Canis lupus SERPINH1, Serpin H1

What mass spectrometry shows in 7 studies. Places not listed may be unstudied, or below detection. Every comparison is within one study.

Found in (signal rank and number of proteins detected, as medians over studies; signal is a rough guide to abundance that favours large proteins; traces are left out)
* endothelial colony-forming cells; #160 of 7200 (1 study)
* bone; #54 of 110 (1 study)
* SI-6 cells (Canis lupus familiaris with Influenza A virus); #200 of 1300 (1 study)
* MDCK cells (Canis lupus familiaris with Influenza A virus); #230 of 1300 (1 study)
* mammary tumor; #290 of 2000 (1 study)

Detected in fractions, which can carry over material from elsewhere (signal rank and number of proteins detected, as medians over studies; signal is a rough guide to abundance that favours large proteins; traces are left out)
* adipose-derived mesenchymal stem cells, culture medium; #36 of 580 (2 studies, 30 to 42)
* dog uterine stromal cells, extracellular vesicles; #530 of 2200 (1 study)